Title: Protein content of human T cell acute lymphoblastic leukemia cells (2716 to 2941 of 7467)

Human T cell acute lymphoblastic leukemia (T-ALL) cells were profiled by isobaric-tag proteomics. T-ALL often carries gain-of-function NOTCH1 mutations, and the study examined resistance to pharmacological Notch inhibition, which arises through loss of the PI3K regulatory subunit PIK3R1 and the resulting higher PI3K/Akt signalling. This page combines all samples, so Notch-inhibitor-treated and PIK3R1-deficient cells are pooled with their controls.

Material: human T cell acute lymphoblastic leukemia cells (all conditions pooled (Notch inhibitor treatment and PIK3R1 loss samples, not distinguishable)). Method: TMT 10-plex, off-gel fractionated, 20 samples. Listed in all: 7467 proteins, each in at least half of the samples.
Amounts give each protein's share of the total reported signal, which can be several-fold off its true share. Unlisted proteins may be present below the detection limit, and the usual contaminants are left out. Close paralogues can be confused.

• Pyruvate dehydrogenase protein X component, mitochondrial (PDHX) [O00330] [39 ppm]
• Menin (MEN1) [A0A5F9ZHS3] [39 ppm]
• Beta-galactosidase (GLB1) [P16278] [39 ppm]
• E1A-binding protein p400 (EP400) [Q96L91] [39 ppm]
• Protein mono-ADP-ribosyltransferase PARP9 (PARP9) [Q8IXQ6] [39 ppm]
• RANBP2-like and GRIP domain-containing protein 2 (RGPD2) [P0DJD1] [39 ppm]
• Protein preY, mitochondrial (PYURF) [Q96I23] [39 ppm]
• Lysophosphatidylcholine acyltransferase 1 (LPCAT1) [Q8NF37] [39 ppm]
• Non-structural maintenance of chromosomes element 3 homolog (NSMCE3) [Q96MG7] [39 ppm]
• Monocarboxylate transporter 1 (SLC16A1) [P53985] [39 ppm]
• Nucleoporin NUP35 (NUP35) [Q8NFH5] [39 ppm]
• Lysine-specific demethylase 5C (KDM5C) [P41229] [38 ppm]
• Serine hydrolase RBBP9 (RBBP9) [O75884] [38 ppm]
• Actin-related protein 8 (ACTR8) [Q9H981] [38 ppm]
• Ubiquitinyl hydrolase 1 (ATXN3) [G3V3R7] [38 ppm]
• Lysocardiolipin acyltransferase 1 (LCLAT1) [Q6UWP7] [38 ppm]
• Pleckstrin homology domain-containing family A member 5 (PLEKHA5) [Q9HAU0] [38 ppm]
• Metaxin-1 (MTX1) [Q13505] [38 ppm]
• Vacuolar protein sorting-associated protein 16 homolog (VPS16) [Q9H269] [38 ppm]
• Cleavage stimulation factor subunit 2 (CSTF2) [P33240] [38 ppm]
• WW domain-binding protein 4 (WBP4) [O75554] [38 ppm]
• Histone H2B type 3-B (H2BC26) [Q8N257] [38 ppm]
• Sterol O-acyltransferase 1 (SOAT1) [B1APM4] [38 ppm]
• ETS-related transcription factor Elf-1 (ELF1) [A0A0U1RRL5] [38 ppm]
• G patch domain-containing protein 4 (GPATCH4) [Q5T3I0] [38 ppm]
• Galectin-9 (LGALS9) [O00182] [38 ppm]
• Zinc-regulated GTPase metalloprotein activator 1A (ZNG1A) [Q9BRT8] [38 ppm]
• Dysbindin (DTNBP1) [Q96EV8] [38 ppm]
• DCN1-like protein 1 (DCUN1D1) [Q96GG9] [38 ppm]
• Liprin-alpha-1 (PPFIA1) [Q13136] [38 ppm]
• N-alpha-acetyltransferase 35, NatC auxiliary subunit (NAA35) [Q5VZE5] [38 ppm]
• DNA replication complex GINS protein PSF2 (GINS2) [Q9Y248] [38 ppm]
• DCN1-like protein 5 (DCUN1D5) [Q9BTE7] [38 ppm]
• Cyclin-A2 (CCNA2) [P20248] [38 ppm]
• Apolipoprotein L2 (APOL2) [Q9BQE5] [38 ppm]
• Peptidyl-prolyl cis-trans isomerase NIMA-interacting 1 (PIN1) [Q13526] [38 ppm]
• Kinetochore-associated protein NSL1 homolog (NSL1) [Q96IY1] [38 ppm]
• C2 domain-containing protein 5 (C2CD5) [Q86YS7] [38 ppm]
• DNA mismatch repair protein Msh3 (MSH3) [P20585] [38 ppm]
• Eukaryotic peptide chain release factor GTP-binding subunit ERF3B (GSPT2) [Q8IYD1] [38 ppm]
• Mitofusin-2 (MFN2) [O95140] [38 ppm]
• GA-binding protein subunit beta-1 (GABPB1) [Q06547] [38 ppm]
• Heat shock 70 kDa protein 13 (HSPA13) [P48723] [38 ppm]
• N-acetyltransferase ESCO2 (ESCO2) [Q56NI9] [38 ppm]
• NADPH--cytochrome P450 reductase (POR) [P16435] [38 ppm]
• Inactive tyrosine-protein kinase 7 (PTK7) [Q13308] [37 ppm]
• Serine/threonine-protein kinase TBK1 (TBK1) [A0A7I2V4W4] [37 ppm]
• Large ribosomal subunit protein mL63 (MRPL57) [Q9BQC6] [37 ppm]
• Centrosomal protein of 131 kDa (CEP131) [Q9UPN4] [37 ppm]
• Pre-mRNA-splicing factor 38A (PRPF38A) [Q8NAV1] [37 ppm]
• Melanoma inhibitory activity protein 2 (MIA2) [G3V599] [37 ppm]
• Rho GTPase-activating protein 15 (ARHGAP15) [Q53QZ3] [37 ppm]
• Exocyst complex component 3 (EXOC3) [O60645] [37 ppm]
• Golgi phosphoprotein 3-like (GOLPH3L) [Q9H4A5] [37 ppm]
• T-cell surface glycoprotein CD5 (CD5) [P06127] [37 ppm]
• Glycogen debranching enzyme (AGL) [P35573] [37 ppm]
• DNA-directed RNA polymerase I subunit RPA49 (POLR1E) [Q9GZS1] [37 ppm]
• Mitochondrial nucleoid factor 1 (UQCC2) [V5IRT4] [37 ppm]
• E3 ubiquitin-protein ligase makorin-2 (MKRN2) [Q9H000] [37 ppm]
• Centrosomal protein of 41 kDa (CEP41) [A0A6Q8PEV5] [37 ppm]
• Phosphoinositide 3-kinase regulatory subunit 4 (PIK3R4) [Q99570] [37 ppm]
• Mitochondrial Rho GTPase 2 (RHOT2) [Q8IXI1] [37 ppm]
• Palladin (PALLD) [Q8WX93] [37 ppm]
• Histone acetyltransferase KAT8 (KAT8) [Q9H7Z6] [37 ppm]
• Ubiquitin carboxyl-terminal hydrolase 4 (USP4) [Q13107] [37 ppm]
• Cell division cycle-associated 7-like protein (CDCA7L) [Q96GN5] [37 ppm]
• WD repeat-containing protein 11 (WDR11) [Q9BZH6] [37 ppm]
• Large ribosomal subunit protein uL15m (MRPL15) [Q9P015] [37 ppm]
• Diacylglycerol kinase zeta (DGKZ) [Q13574] [37 ppm]
• PDZ and LIM domain protein 5 (PDLIM5) [Q96HC4] [37 ppm]
• Chromobox protein homolog 8 (CBX8) [Q9HC52] [37 ppm]
• Uncharacterized protein C3orf38 (C3orf38) [Q5JPI3] [37 ppm]
• Hematopoietic lineage cell-specific protein (HCLS1) [P14317] [37 ppm]
• Myotubularin-related protein 5 (SBF1) [O95248] [37 ppm]
• Protein phosphatase inhibitor 2 (PPP1R2) [P41236] [37 ppm]
• M-phase phosphoprotein 8 (MPHOSPH8) [Q99549] [37 ppm]
• DNA repair protein complementing XP-C cells (XPC) [Q01831] [37 ppm]
• Ceramide synthase 2 (CERS2) [Q96G23] [37 ppm]
• Rootletin (CROCC) [Q5TZA2] [37 ppm]
• Integrator complex subunit 9 (INTS9) [Q9NV88] [37 ppm]
• Guanylate cyclase (GUCY1B3) [E9PCN2] [37 ppm]
• Neuroguidin (NGDN) [Q8NEJ9] [37 ppm]
• Translation initiation factor eIF2 assembly protein (CDC123) [O75794] [37 ppm]
• Dolichyl-diphosphooligosaccharide--protein glycosyltransferase subunit TUSC3 (TUSC3) [Q13454] [37 ppm]
• CLK4-associating serine/arginine rich protein (CLASRP) [Q8N2M8] [37 ppm]
• Importin-8 (IPO8) [O15397] [37 ppm]
• Delta-1-pyrroline-5-carboxylate dehydrogenase, mitochondrial (ALDH4A1) [P30038] [37 ppm]
• Rho guanine nucleotide exchange factor 7 (ARHGEF7) [Q14155] [37 ppm]
• 28S ribosomal protein S33, mitochondrial (MRPS33) [C9JBY7] [37 ppm]
• RNA N(6)-adenosine-methyltransferase METTL16 (METTL16) [Q86W50] [36 ppm]
• Testis-expressed protein 2 (TEX2) [Q8IWB9] [36 ppm]
• Signal peptidase complex subunit 3 (SPCS3) [P61009] [36 ppm]
• Oxaloacetate tautomerase FAHD2B, mitochondrial (FAHD2B) [Q6P2I3] [36 ppm]
• Tripartite motif-containing protein 26 (TRIM26) [Q12899] [36 ppm]
• Death domain-associated protein 6 (DAXX) [Q9UER7] [36 ppm]
• Eukaryotic translation initiation factor 2D (EIF2D) [P41214] [36 ppm]
• Phosphoribosyl pyrophosphate synthase-associated protein 1 (PRPSAP1) [Q14558] [36 ppm]
• Metastasis-associated protein MTA3 (MTA3) [E7EV10] [36 ppm]
• Inositol 1,4,5-trisphosphate receptor type 1 (ITPR1) [A0A3F2YNW8] [36 ppm]
• Vacuolar protein sorting-associated protein 28 homolog (VPS28) [Q9UK41] [36 ppm]
• Armadillo repeat-containing protein 6 (ARMC6) [Q6NXE6] [36 ppm]
• Histone-lysine N-methyltransferase SETDB1 (SETDB1) [Q15047] [36 ppm]
• GPALPP motifs-containing protein 1 (GPALPP1) [Q8IXQ4] [36 ppm]
• B-cell lymphoma/leukemia 10 (BCL10) [A0A087WWW9] [36 ppm]
• Coatomer subunit zeta-1 (COPZ1) [P61923] [36 ppm]
• Inhibitor of nuclear factor kappa-B kinase-interacting protein (IKBIP) [Q70UQ0] [36 ppm]
• Sin3 histone deacetylase corepressor complex component SDS3 (SUDS3) [Q9H7L9] [36 ppm]
• Microtubule-associated serine/threonine-protein kinase 2 (MAST2) [Q6P0Q8] [36 ppm]
• DNA polymerase beta (POLB) [P06746] [36 ppm]
• TNF receptor-associated factor 2 (TRAF2) [Q12933] [36 ppm]
• Long-chain fatty acid transport protein 4 (SLC27A4) [Q6P1M0] [36 ppm]
• NADH dehydrogenase [ubiquinone] flavoprotein 1, mitochondrial (NDUFV1) [G3V0I5] [36 ppm]
• Inositol 1,4,5-trisphosphate-gated calcium channel ITPR3 (ITPR3) [Q14573] [36 ppm]
• Small ribosomal subunit protein bS16m (MRPS16) [Q9Y3D3] [36 ppm]
• NADH-cytochrome b5 reductase 1 (CYB5R1) [Q9UHQ9] [36 ppm]
• LIM domain-containing protein 2 (LIMD2) [Q9BT23] [36 ppm]
• Mitochondrial transcription rescue factor 1 (MTRES1) [Q9P0P8] [36 ppm]
• Protein CMSS1 (CMSS1) [Q9BQ75] [36 ppm]
• D-glutamate cyclase, mitochondrial (DGLUCY) [Q7Z3D6] [36 ppm]
• Spermatogenesis-defective protein 39 homolog (VIPAS39) [G3V4K3] [36 ppm]
• Vesicle transport protein SEC20 (BNIP1) [Q12981] [36 ppm]
• Glucocorticoid modulatory element-binding protein 1 (GMEB1) [Q9Y692] [36 ppm]
• Zinc finger C3HC-type protein 1 (ZC3HC1) [Q86WB0] [36 ppm]
• Pre-mRNA-splicing factor 18 (PRPF18) [Q99633] [36 ppm]
• V-type proton ATPase subunit D (ATP6V1D) [Q9Y5K8] [36 ppm]
• Nuclear pore complex protein Nup85 (NUP85) [Q9BW27] [36 ppm]
• Probable bifunctional dTTP/UTP pyrophosphatase/methyltransferase protein (ASMTL) [O95671] [36 ppm]
• Cathepsin B (CTSB) [P07858] [35 ppm]
• Mediator of RNA polymerase II transcription subunit 22 (MED22) [Q15528] [35 ppm]
• Schlafen family member 11 (SLFN11) [Q7Z7L1] [35 ppm]
• Kinetochore protein Nuf2 (NUF2) [Q9BZD4] [35 ppm]
• eEF1A lysine and N-terminal methyltransferase (METTL13) [Q8N6R0] [35 ppm]
• Interferon regulatory factor 2 (IRF2) [P14316] [35 ppm]
• G2/mitotic-specific cyclin-B2 (CCNB2) [O95067] [35 ppm]
• N-myc-interactor (NMI) [Q13287] [35 ppm]
• Importin-11 (IPO11) [Q9UI26] [35 ppm]
• USE1-like protein (USE1) [G8JLK1] [35 ppm]
• Integrator complex subunit 3 (INTS3) [Q68E01] [35 ppm]
• Ubiquitin-conjugating enzyme E2 R2 (UBE2R2) [Q712K3] [35 ppm]
• T cell receptor beta variable 15 (TRBV15) [A0A087WZ39] [35 ppm]
• NADH dehydrogenase [ubiquinone] iron-sulfur protein 2, mitochondrial (NDUFS2) [O75306] [35 ppm]
• Vacuolar protein sorting-associated protein 33B (A0A2R8YDQ0) [35 ppm]
• E3 ubiquitin-protein ligase UBR2 (UBR2) [Q8IWV8] [35 ppm]
• Vacuolar protein-sorting-associated protein 36 (VPS36) [Q86VN1] [35 ppm]
• Retinol dehydrogenase 11 (RDH11) [Q8TC12] [35 ppm]
• Probable ATP-dependent RNA helicase DDX10 (DDX10) [Q13206] [35 ppm]
• Ankyrin repeat and MYND domain-containing protein 2 (ANKMY2) [Q8IV38] [35 ppm]
• Protein sel-1 homolog 1 (SEL1L) [Q9UBV2] [35 ppm]
• Histone-lysine N-methyltransferase 2D (KMT2D) [O14686] [35 ppm]
• Histidine--tRNA ligase (HARS2) [A0A2R8Y5P7] [35 ppm]
• Selenide, water dikinase 1 (SEPHS1) [P49903] [35 ppm]
• Large ribosomal subunit protein mL49 (MRPL49) [Q13405] [35 ppm]
• Proline-rich protein 12 (PRR12) [Q9ULL5] [35 ppm]
• dCTP pyrophosphatase 1 (DCTPP1) [Q9H773] [35 ppm]
• Major centromere autoantigen B (CENPB) [P07199] [35 ppm]
• Protein SSXT (SS18) [J3QQW2] [35 ppm]
• Coiled-coil domain-containing protein 43 (CCDC43) [Q96MW1] [35 ppm]
• Trafficking protein particle complex subunit 4 (TRAPPC4) [Q9Y296] [35 ppm]
• Aminoacyl-tRNA hydrolase (PTRH2) [J3KQ48] [35 ppm]
• Mitochondrial antiviral-signaling protein (MAVS) [Q7Z434] [35 ppm]
• KH domain-containing, RNA-binding, signal transduction-associated protein 3 (KHDRBS3) [O75525] [35 ppm]
• ERI1 exoribonuclease 3 (ERI3) [O43414] [35 ppm]
• 28S rRNA (cytosine-C(5))-methyltransferase (NSUN5) [Q96P11] [35 ppm]
• DNA-directed RNA polymerase II subunit RPB7 (POLR2G) [P62487] [35 ppm]
• CDKN2AIP N-terminal-like protein (CDKN2AIPNL) [Q96HQ2] [35 ppm]
• DNA-directed RNA polymerase III subunit RPC3 (POLR3C) [Q9BUI4] [35 ppm]
• Ribosome maturation protein SBDS (SBDS) [Q9Y3A5] [35 ppm]
• Signal recognition particle 19 kDa protein (SRP19) [A0A087WYR0] [35 ppm]
• Terminal uridylyltransferase 4 (TUT4) [Q5TAX3] [35 ppm]
• DNA-binding protein RFX5 (RFX5) [P48382] [35 ppm]
• Deubiquitinating protein VCPIP1 (VCPIP1) [Q96JH7] [35 ppm]
• Periodic tryptophan protein 1 homolog (PWP1) [Q13610] [35 ppm]
• 4'-phosphopantetheine phosphatase (PANK4) [Q9NVE7] [35 ppm]
• MICOS complex subunit MIC27 (APOOL) [Q6UXV4] [35 ppm]
• HAUS augmin-like complex subunit 1 (HAUS1) [Q96CS2] [35 ppm]
• DNA-directed RNA polymerase II subunit RPB11-a (POLR2J) [P52435] [35 ppm]
• Something about silencing protein 10 (UTP3) [Q9NQZ2] [35 ppm]
• MICOS complex subunit MIC26 (APOO) [Q9BUR5] [34 ppm]
• Surfeit locus protein 1 (SURF1) [Q15526] [34 ppm]
• Peptidyl-prolyl cis-trans isomerase FKBP8 (FKBP8) [Q14318] [34 ppm]
• Syntaxin-4 (STX4) [Q12846] [34 ppm]
• NF-X1-type zinc finger protein NFXL1 (NFXL1) [Q6ZNB6] [34 ppm]
• Calcium-binding and coiled-coil domain-containing protein 2 (CALCOCO2) [Q13137] [34 ppm]
• [Pyruvate dehydrogenase (acetyl-transferring)] kinase isozyme 3, mitochondrial (PDK3) [Q15120] [34 ppm]
• Arf-GAP with coiled-coil, ANK repeat and PH domain-containing protein 1 (ACAP1) [Q15027] [34 ppm]
• Fumarylacetoacetase (FAH) [P16930] [34 ppm]
• CWF19-like protein 2 (CWF19L2) [Q2TBE0] [34 ppm]
• ADP-ribosylation factor-binding protein GGA1 (GGA1) [Q9UJY5] [34 ppm]
• Guanine nucleotide-binding protein subunit alpha-15 (GNA15) [P30679] [34 ppm]
• KH domain-containing RNA-binding protein QKI (QKI) [Q96PU8] [34 ppm]
• Pachytene checkpoint protein 2 homolog (TRIP13) [Q15645] [34 ppm]
• COMMD3-BMI1 readthrough (COMMD3-BMI1) [R4GMX3] [34 ppm]
• NADH dehydrogenase [ubiquinone] 1 alpha subcomplex subunit 2 (NDUFA2) [O43678] [34 ppm]
• Coiled-coil domain-containing protein 22 (CCDC22) [O60826] [34 ppm]
• Mitochondrial dicarboxylate carrier (SLC25A10) [Q9UBX3] [34 ppm]
• Probable ATP-dependent RNA helicase DHX40 (DHX40) [Q8IX18] [34 ppm]
• Endoribonuclease Dicer (DICER1) [Q9UPY3] [34 ppm]
• Bromodomain-containing protein 7 (BRD7) [Q9NPI1] [34 ppm]
• Transmembrane protein 70, mitochondrial (TMEM70) [Q9BUB7] [34 ppm]
• Annexin A1 (ANXA1) [P04083] [34 ppm]
• FAS-associated factor 2 (FAF2) [Q96CS3] [34 ppm]
• Unconventional myosin-Ib (MYO1B) [E9PDF6] [34 ppm]
• Zinc finger protein 22 (ZNF22) [P17026] [34 ppm]
• Methyl-CpG-binding domain protein 4 (MBD4) [O95243] [34 ppm]
• Elongator complex protein 3 (ELP3) [Q9H9T3] [34 ppm]
• RNA-binding protein MEX3A (MEX3A) [A1L020] [34 ppm]
• Complex III assembly factor LYRM7 (LYRM7) [Q5U5X0] [34 ppm]
• Tyrosine--tRNA ligase, mitochondrial (YARS2) [Q9Y2Z4] [34 ppm]
• Nesprin-3 (SYNE3) [Q6ZMZ3] [34 ppm]
• Oligoribonuclease, mitochondrial (REXO2) [H0YGR4] [34 ppm]
• Protein NDRG3 (NDRG3) [Q9UGV2] [34 ppm]
• Ubiquitin conjugation factor E4 A (UBE4A) [Q14139] [34 ppm]
• Dolichyl-phosphate beta-glucosyltransferase (ALG5) [Q9Y673] [34 ppm]
• Ras GTPase-activating protein 2 (RASA2) [A0A0A0MSJ9] [34 ppm]
• SWI/SNF-related matrix-associated actin-dependent regulator of chromatin subfamily D member 1 (SMARCD1) [Q96GM5] [34 ppm]
• Immunoglobulin superfamily member 8 (IGSF8) [Q969P0] [34 ppm]
• Actin-related protein 10 (ACTR10) [Q9NZ32] [33 ppm]
• Phospholysine phosphohistidine inorganic pyrophosphate phosphatase (LHPP) [Q9H008] [33 ppm]
• Adapter molecule crk (CRK) [P46108] [33 ppm]
• Protein Dr1 (DR1) [Q01658] [33 ppm]
• Chromodomain-helicase-DNA-binding protein 2 (CHD2) [O14647] [33 ppm]
• Centrosomal protein of 128 kDa (CEP128) [Q6ZU80] [33 ppm]
• GTP-binding protein 1 (GTPBP1) [O00178] [33 ppm]
• Protein POLR1D, isoform 2 (POLR1D) [P0DPB5] [33 ppm]
• Ubiquitin-associated protein 2 (UBAP2) [Q5T6F2] [33 ppm]
• Katanin p60 ATPase-containing subunit A1 (KATNA1) [O75449] [33 ppm]